== Mus musculus Sugp1 (SURP and G-patch domain-containing protein 1) ==

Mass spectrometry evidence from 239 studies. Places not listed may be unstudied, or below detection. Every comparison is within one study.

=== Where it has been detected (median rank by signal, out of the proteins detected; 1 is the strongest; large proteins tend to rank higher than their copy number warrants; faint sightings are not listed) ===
• spermatocytes	no. 920 of 7000 (1 study)
• E0771 cells	no. 1300 of 6000 (1 study)
• embryo	no. 1400 of 5400 (2 studies, 67 to 2700)
• pluripotent stem cells	no. 1600 of 7000 (1 study)
• B cells	no. 1600 of 6000 (3 studies, 1600 to 2400)
• spermatogonia	no. 1600 of 5900 (2 studies, 1500 to 1600)
• Th17 cells	no. 1600 of 6000 (1 study)
• ML-1 cells	no. 1900 of 7000 (1 study)
• embryo head	no. 2000 of 7400 (1 study)
• mast cells	no. 2000 of 6600 (1 study)
• MutuDC cells	no. 2000 of 6400 (1 study)
• activated B cells	no. 2200 of 7800 (2 studies, 2100 to 2400)
• hippocampal neurons	no. 2300 of 8000 (1 study)
• primary neurons	no. 2500 of 9200 (1 study)
• round spermatids	no. 2100 of 6100 (2 studies, 2000 to 2300)
• retinal progenitor cells	no. 1900 of 4700 (1 study)
• CD8+ T cells	no. 2300 of 6700 (11 studies, middle half 2000 to 2600)
• dentate gyrus	no. 1900 of 4700 (1 study)
• B16-F10 cells	no. 2400 of 7400 (1 study)
• marginal zone B cells	no. 2000 of 4900 (1 study)
• splenic marginal zone B cells	no. 2000 of 4900 (1 study)
• B16 cells	no. 2200 of 5600 (1 study)
• naive CD4+ T cells	no. 1900 of 4200 (2 studies, 1900 to 2000)
• KP-1 cells	no. 1800 of 3600 (1 study)
• spleen B cells	no. 2400 of 5900 (2 studies, 2300 to 2500)
• podocytes	no. 2700 of 7400 (1 study)
• KPK cells	no. 1900 of 3700 (1 study)
• CD4+ T cells	no. 2600 of 7100 (6 studies, 2400 to 3800)
• BMA3.1A7 cells	no. 2400 of 5500 (1 study)
• embryonic cerebral cortex	no. 2500 of 6200 (2 studies, 2200 to 2900)
• head	no. 2500 of 5800 (1 study)
• cortical neurons	no. 2600 of 6200 (4 studies, 2000 to 4600)
• blood progenitor cells	no. 3000 of 8300 (1 study)
• lymph node T cells	no. 2800 of 7000 (1 study)
• embryonic stem cells	no. 2400 of 5100 (22 studies, middle half 2100 to 2800)
• hepatoma cells	no. 3200 of 8600 (1 study)
• Ba/F3 cells	no. 2600 of 5700 (1 study)
• muscle stem cells	no. 2600 of 5800 (2 studies, 2500 to 2800)
• testis	no. 3100 of 7800 (4 studies, 2700 to 4400)
• T cells	no. 2700 of 6100 (3 studies, 2000 to 2900)
• colon epithelial cells	no. 2900 of 6800 (3 studies, 2500 to 3000)
• MEF cells	no. 2500 of 5100 (1 study)
• Th2 cells	no. 3000 of 7200 (2 studies, 2400 to 3600)
• CGR8 cells	no. 2700 of 6000 (1 study)
• activated splenocytes	no. 2500 of 5000 (1 study)
• blastocyst	no. 2400 of 4400 (3 studies, 7 to 2400)
• small intestine	no. 2600 of 5200 (1 study)
• liver sinusoidal endothelial cells	no. 2900 of 6500 (1 study)
• somites	no. 3200 of 7500 (1 study)
• anterior presomitic mesoderm	no. 3200 of 7500 (1 study)
• cytotoxic T cells	no. 3000 of 6600 (5 studies, 2500 to 3100)
• neuroblastoma tumor	no. 3400 of 8200 (2 studies, 2700 to 4200)
• Hepa 1-6 cells	no. 3000 of 6100 (2 studies, 2800 to 3100)
• large intestine	no. 3300 of 7300 (1 study)
• posterior presomitic mesoderm	no. 3300 of 7400 (1 study)
• colon epithelium (Mus musculus with Citrobacter rodentium)	no. 3100 of 6300 (1 study)
• neocortex	no. 2800 of 5100 (1 study)
• gastruloids	no. 2800 of 5000 (1 study)
• naive CD8+ T cells	no. 2700 of 4700 (2 studies)
• bone marrow pro/pre-B cells	no. 2500 of 4200 (1 study)
• natural killer cells	no. 2700 of 4600 (2 studies, 2500 to 2800)
• striatum	no. 3700 of 8800 (1 study)
• Neuro-2a cells	no. 3400 of 7200 (2 studies)
• immortalized bone marrow-derived macrophages	no. 2900 of 5400 (2 studies, 2600 to 3200)
• MH22a cells	no. 3200 of 6300 (1 study)
• pancreatic cancer cells	no. 3400 of 7100 (1 study)
• forebrain excitatory neurons	no. 2700 of 4700 (1 study)
• activated CD4+ T cells	no. 2700 of 4600 (2 studies, 2600 to 2900)
• neural retina	no. 3200 of 6200 (2 studies, 3100 to 3200)
• inhibitory forebrain neurons	no. 2500 of 3800 (1 study)
• J774A.1 cells	no. 3100 of 5900 (1 study)
• pancreatic islets	no. 3800 of 8400 (3 studies, 3500 to 4100)
• LLC cells	no. 3100 of 5500 (1 study)
• NIH-3T3 cells	no. 3400 of 6800 (3 studies, 1400 to 3600)
• lung fibroblasts	no. 3500 of 7100 (1 study)
• embryonic fibroblasts	no. 3500 of 6800 (14 studies, middle half 3300 to 4300)
• glomeruli	no. 4200 of 9700 (1 study)
• MIN6 cells	no. 3800 of 8300 (1 study)
• kidney medullary cells	no. 2700 of 4200 (1 study)
• retina	no. 3300 of 6100 (5 studies, 2600 to 4200)
• spinal cord neural stem cells	no. 3100 of 5400 (1 study)
• spinal cord macrophages	no. 3900 of 8400 (1 study)
• microglia	no. 3600 of 7000 (5 studies, 2600 to 4000)
• thymus	no. 3800 of 7900 (2 studies)
• kidney	no. 3400 of 6300 (6 studies, 2600 to 5200)
• lung adenocarcinoma cells	no. 3200 of 5500 (1 study)
• skin fibroblasts	no. 3200 of 5400 (1 study)
• visceral adipose tissue	no. 4100 of 8700 (1 study)
• NSC-34 cells	no. 3500 of 6300 (1 study)
• spleen	no. 3900 of 7800 (8 studies, middle half 3500 to 4100)
• ovary	no. 3900 of 7900 (1 study)
• pancreatic cancer organoids	no. 3200 of 5100 (1 study)
• intestine	no. 4000 of 7800 (2 studies, 3800 to 4100)
• bone marrow-derived macrophages	no. 4000 of 7800 (3 studies, 3000 to 5100)
• liver	no. 3800 of 7000 (16 studies, middle half 3100 to 4700)
• hepatocytes	no. 3700 of 6600 (3 studies, 2300 to 4300)
• fibroblasts	no. 3600 of 6400 (2 studies, 3300 to 3900)
• bone marrow	no. 4000 of 7600 (2 studies, 3600 to 4300)
• subcutaneous adipose tissue	no. 4300 of 8700 (1 study)
• N9 microglia	no. 3700 of 6300 (1 study)
• glomerulus	no. 3900 of 7200 (2 studies, 3500 to 4400)
• spinal cord stem cell cultures	no. 3200 of 4900 (1 study)
• blood myeloid cells	no. 3600 of 6000 (1 study)
• mini-oocytes	no. 3600 of 6000 (1 study)
• cerebellum	no. 3800 of 6500 (4 studies, 3500 to 4500)
• cortex	no. 3800 of 6700 (1 study)
• gonadal adipose tissue	no. 3800 of 6400 (1 study)
• Paneth cells (Mus musculus with Salmonella enterica)	no. 3200 of 4600 (1 study)
• mIMCD3 cells	no. 3500 of 5500 (1 study)
• tenocytes	no. 3800 of 6200 (1 study)
• RAW264.7 cells	no. 3800 of 6200 (1 study)
• brown adipose tissue	no. 4300 of 7900 (1 study)
• cortical neurons (Mus musculus with West Nile virus)	no. 3400 of 4800 (1 study)
• AML cells	no. 3600 of 5600 (1 study)
• primary myoblasts	no. 3800 of 6000 (1 study)
• pancreatic epithelial cells	no. 3600 of 5400 (1 study)
• LM3 cells	no. 3800 of 5800 (1 study)
• IMG microglial cells	no. 4500 of 8100 (1 study)
• hematopoietic progenitor cells	no. 4100 of 6600 (1 study)
• stomach	no. 4400 of 7400 (2 studies, 4000 to 4800)
• astrocytes	no. 4100 of 6200 (1 study)
• BV-2 cells	no. 4100 of 6200 (3 studies, 3300 to 4700)
• cerebral cortex	no. 4400 of 7000 (1 study)
• thalamus	no. 5000 of 8800 (1 study)
• paw skin	no. 4400 of 6900 (2 studies, 4200 to 4700)
• brain	no. 4700 of 7700 (8 studies, middle half 4100 to 5200)
• pancreas	no. 4600 of 7400 (2 studies, 4100 to 5200)
• colon	no. 5200 of 8700 (2 studies, 4400 to 6000)
• C2C12 cells	no. 4700 of 7200 (1 study)
• hippocampus	no. 4800 of 7200 (4 studies, 3800 to 5200)
• peritoneal macrophages	no. 4600 of 6800 (1 study)
• kidney glomerulus	no. 5400 of 8800 (1 study)
• lung	no. 5300 of 7900 (5 studies, 3900 to 5900)
• intestinal epithelial cells	no. 5100 of 7300 (1 study)

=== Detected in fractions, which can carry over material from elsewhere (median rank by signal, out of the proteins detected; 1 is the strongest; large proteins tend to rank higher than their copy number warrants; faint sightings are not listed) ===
• embryonic fibroblasts, chromatin gradient fraction 2	no. 110 of 1900 (1 study)
• RAW264.7 cells, phagosomes	no. 310 of 2800 (1 study)
• embryonic stem cells, nucleus	no. 720 of 4900 (2 studies, 550 to 880)
• embryonic stem cells, nuclear extract	no. 670 of 3800 (1 study)
• early differentiated embryonic stem cells, chromatin	no. 1000 of 4200 (1 study)
• embryonic stem cells, chromatin	no. 930 of 3500 (3 studies, 860 to 1200)
• pluripotent stem cells, chromatin	no. 1400 of 5600 (1 study)

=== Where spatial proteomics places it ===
• nucleus, non-chromatin	E14TG2a cells
• nucleus, including nuclear pore complex	cortical neurons
• nuclear pore complex/nuclear	primary neurons

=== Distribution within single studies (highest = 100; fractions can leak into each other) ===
• blastocyst 100, late 1-cell embryo 49, morula 46, 8-cell embryo 43, down to MII oocytes 21
• microglia 100, BV-2 cells 71, cultured microglia 22
• liver 100, kidney 90, small intestine 77, skeletal muscle 69, down to subcutaneous white adipose tissue 42
• fractions of neural stem cells: nucleus 100, whole 35, cytosol 10

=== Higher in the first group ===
• blastocysts from C57BL/6J female x PWK/PhJ male mice, cultured in vitro from 8-cell embryos vs full-grown oocytes of C57BL/6J female mice | blastocyst vs full-grown oocyte | quantified only in Blastocyst (n=2)
• immortalized mouse macrophages (wild type) | LPS (6 h) vs untreated | 2.7-fold (n=3)
• immortalized mouse macrophages (wild type) | LPS (24 h) vs untreated | 3-fold (n=3)
• intestinal epithelial cells isolated from the colon of mice | wild-type Citrobacter rodentium infection vs uninfected | 1.4-fold (n=2)
• oocytes isolated from mouse ovaries | postnatal day 10 vs day 5 | 1.6-fold (n=6)
• oocytes isolated from mouse ovaries | postnatal day 15 vs day 10 | 2.4-fold (n=6)

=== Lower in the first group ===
• mini-gut organoids grown from mouse Lgr5+ intestinal stem cells in Matrigel | differentiated enterocyte-like state (Wnt inhibition with IWP-2) vs crypt-like state (Wnt stimulation with CHIR99021) | 1.6-fold (n=3)
• mini-gut organoids grown in Matrigel from mouse Lgr5+ intestinal stem cells | differentiated (Wnt inhibition, IWP-2) vs crypt-like (Wnt stimulation, CHIR99021) | 1.6-fold (n=3)
• cultured primary mouse mast cells | IgE, IL-4 and IL-33 vs untreated | 1.5-fold (n=4)
• oocytes isolated from mouse ovaries | postnatal day 5 vs day 2 | 2.8-fold (n=6)
• mouse RAW264.7 macrophage cells | heat stress vs control | 1.6-fold (n=3)
• phagosomes isolated from RAW264.7 mouse macrophages | IFN-γ activation vs resting | 2-fold (n=3)
• sorted male germ cells from mouse testis | zygotene vs leptotene spermatocytes | 1.6-fold (n=3)
• sorted male germ cells from mouse testis | early pachytene vs zygotene spermatocytes | 1.5-fold (n=3)

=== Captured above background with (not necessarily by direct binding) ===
• anti-HA pull-downs from mouse B3 pre-B cells | HA-IKZF1 wild-type pull-down vs control cells pull-down | 27-fold (n=3)

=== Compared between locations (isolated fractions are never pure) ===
• mouse neural stem cells | nucleus vs whole cell input | 2.8-fold higher (n=4)
• mouse neural stem cells | nucleus vs cytosol | 10-fold higher (n=4)

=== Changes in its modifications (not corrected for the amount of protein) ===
• S134 phosphorylation (Q8CH02): mouse Ba/F3 pro-B cells expressing JAK2 | ruxolitinib and EPO vs EPO alone, wild-type JAK2 | 2.5-fold lower (n=4)
• S134 phosphorylation (Q8CH02): mouse embryonic stem cells grown in SILAC medium | etoposide (0.5 µM, 4 h) vs untreated | 2.1-fold lower (n=2)
• S134 phosphorylation (Q8CH02): mouse NIH3T3 cell clones stably expressing human Erk1 | day 3 vs day 1 after plating, wild-type Erk1 | 3.1-fold lower (n=3)
• S134 phosphorylation (Q8CH02): mouse NIH3T3 cell clones stably expressing human Erk1 | day 3 vs day 1 after plating, Erk1 R84H | 5.3-fold lower (n=3)
• S134 phosphorylation (Q8CH02): mouse NIH3T3 cell clones stably expressing human Erk1 | day 3 vs day 1 after plating, Erk1 R84S | 2.1-fold lower (n=3)
• S407 phosphorylation (Q8CH02): mouse Ba/F3 pro-B cells expressing JAK2 | ruxolitinib and EPO vs EPO alone, wild-type JAK2 | 1.9-fold lower (n=4)
• S407 phosphorylation (Q8CH02): Erk1-knockout, Erk2-null mouse embryonic stem cells expressing analogue-sensitive Erk2 Q103A and inducible cRAF-ErT2 | 4OHT induction of cRAF-ErT2 (2 h) vs non-induced, both with DMSO | 1.3-fold higher (n=3)
• S409 phosphorylation (Q8CH02): Erk1-knockout, Erk2-null mouse embryonic stem cells expressing analogue-sensitive Erk2 Q103A and inducible cRAF-ErT2 | 4OHT induction of cRAF-ErT2 (2 h) vs non-induced, both with DMSO | 2-fold higher (n=3)
• S409 phosphorylation (Q8CH02): Erk1-knockout, Erk2-null mouse embryonic stem cells expressing analogue-sensitive Erk2 Q103A and inducible cRAF-ErT2 | 1-NM-PP1 vs DMSO pretreatment, both with 4OHT induction | 2-fold lower (n=3)